**Uterine extracellular vesicle proteins on day 13 versus day 10 of the oestrous cycle in mares**

Extracellular vesicles were purified from uterine lavage fluid of non-pregnant mares on day 13 and on day 10 after ovulation, and their proteins were compared by label-free mass spectrometry. In a mare that is not pregnant, the corpus luteum regresses around day 14 in response to uterine prostaglandin. The period between these two days therefore spans the approach to luteolysis.

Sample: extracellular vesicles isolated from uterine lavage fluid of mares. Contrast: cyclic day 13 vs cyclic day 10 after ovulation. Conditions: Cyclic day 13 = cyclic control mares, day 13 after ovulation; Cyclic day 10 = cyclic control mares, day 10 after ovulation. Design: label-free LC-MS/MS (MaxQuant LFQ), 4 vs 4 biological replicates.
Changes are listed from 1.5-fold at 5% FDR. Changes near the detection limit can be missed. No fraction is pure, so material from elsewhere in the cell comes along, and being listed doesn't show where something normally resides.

Of 754 proteins compared, 11 were higher and 4 lower in “Cyclic day 13” than in “Cyclic day 10”.

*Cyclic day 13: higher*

| id | protein name | fold | same direction in | q |
| --- | --- | --- | --- | --- |
| XP_023501680.1 | protocadherin-16 | 30× | 3/3 | 0.03 |
| NP_001099004.2 | beta-1,3-galactosyl-O-glycosyl-glycoprotein beta-1,6-N-acetylglucosaminyltransferase | 13× | 3/3 | 0.02 |
| XP_023507538.1 | protein disulfide-isomerase | 12× | 3/3 | 0.03 |
| XP_023480213.1 | N-acetyllactosaminide beta-1,6-N-acetylglucosaminyl-transferase isoform X2 | 8.4× | 3/3 | 0.03 |
| XP_014591083.1 | serine peptidase inhibitor clade A (alpha-1 antiproteinase, antitrypsin) member 14 isoform X1 | 6.1× | 3/3 | 0.04 |
| XP_023510814.1 | extracellular serine/threonine protein kinase FAM20C | 5.4× | 3/3 | 0.03 |
| XP_001491874.2 | sialidase-1 | 4.4× | 3/3 | 0.03 |
| XP_023505840.1 | nucleobindin-1 | 3.7× | 3/3 | 0.04 |
| XP_005615240.2 | acid sphingomyelinase-like phosphodiesterase 3b isoform X1 | 3.1× | 4/4 | 0.05 |

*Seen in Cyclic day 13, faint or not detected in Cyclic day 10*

| id | protein name | replicates detected |
| --- | --- | --- |
| XP_023496562.1 | complement decay-accelerating factor isoform X1 | 4/4 |
| XP_001500717.1 | phospholipase A1 member A isoform X2 | 4/4 |

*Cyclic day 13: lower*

| gene or accession | protein | fold | same direction in | q |
| --- | --- | --- | --- | --- |
| XP_005597824.3 | myosin-10 isoform X7 | 11× | 3/3 | 0.02 |
| XP_001491244.3 | cytoplasmic dynein 1 heavy chain 1 | 6.2× | 4/4 | 0.03 |
| XP_014584179.1 | 60S ribosomal protein L26 | 3× | 4/4 | 0.03 |

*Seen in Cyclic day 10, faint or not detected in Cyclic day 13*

| id | protein | replicates detected |
| --- | --- | --- |
| XP_001505066.1 | prostate stem cell antigen | 4/4 |

Several of the proteins that rise by day 13 act in glycan processing. These include two beta-1,6-N-acetylglucosaminyltransferases and sialidase-1, along with the secretory kinase FAM20C and nucleobindin-1. Prostate stem cell antigen was not detected on day 13. Part of this day-13 pattern is also seen in vesicles from pregnant mares on days 11 to 13, consistent with a shared effect of time after ovulation.